# S-formylglutathione hydrolase (SFGH) in Arabidopsis thaliana

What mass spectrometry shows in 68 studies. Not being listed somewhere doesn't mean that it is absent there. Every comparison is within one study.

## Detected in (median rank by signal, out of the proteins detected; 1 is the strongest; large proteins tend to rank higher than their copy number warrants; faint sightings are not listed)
cell suspension culture [rank 560 of 4800 (1 study)]
rosette [rank 420 of 2500 (5 studies, 310 to 1000)]
leaf epidermis (Arabidopsis thaliana with Fusarium graminearum) [rank 550 of 3600 (1 study)]
seedling [rank 630 of 3900 (20 studies, middle half 540 to 770)]
shoot [rank 660 of 4100 (6 studies, 61 to 1200)]
leaf [rank 470 of 2100 (17 studies, middle half 400 to 650)]
leaf epidermis [rank 640 of 3700 (1 study)]
seed [rank 410 of 1400 (3 studies, 350 to 520)]
root [rank 760 of 4800 (7 studies, 220 to 1400)]
cultured cells [rank 670 of 3500 (3 studies, 650 to 910)]
seedling (Arabidopsis thaliana with Actinacidiphila bryophytorum) [rank 610 of 2400 (1 study)]
seedling (Arabidopsis thaliana with Actinacidiphila cocklensis) [rank 620 of 2400 (1 study)]
dry seed [rank 720 of 2800 (1 study)]
whole plant [rank 960 of 4600 (5 studies, 490 to 1600)]
mature pollen [rank 1500 of 3700 (1 study)]

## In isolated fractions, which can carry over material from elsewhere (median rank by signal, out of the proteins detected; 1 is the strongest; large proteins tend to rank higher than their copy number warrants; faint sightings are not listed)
hypocotyl, cytosol [rank 260 of 2900 (1 study)]
leaf, apoplastic fluid [rank 330 of 1300 (1 study)]
leaf apoplast, apoplastic fluid (Arabidopsis thaliana with Albugo laibachii) [rank 440 of 2000 (1 study)]
leaf apoplast, apoplastic fluid [rank 420 of 1800 (1 study)]
leaf apoplast, apoplastic fluid (Arabidopsis thaliana with Albugo candida) [rank 560 of 2000 (1 study)]
cell suspension culture, soluble fraction [rank 1000 of 6000 (1 study)]
seed, monosomes [rank 1000 of 6300 (1 study)]
seed, polysomes [rank 1400 of 5300 (1 study)]

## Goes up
Cvi-0 vs Col-0, imbibed seeds, monosomal fraction, in seeds of Arabidopsis thaliana accession Cvi-0 vs seeds of Arabidopsis thaliana accession Col-0: 3.2-fold (n=3)

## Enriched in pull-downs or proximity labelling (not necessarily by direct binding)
GFP-FREE1 pull-down vs GFP alone, in anti-GFP pull-downs from Arabidopsis thaliana seedlings: quantified only in GFP-FREE1 (n=3)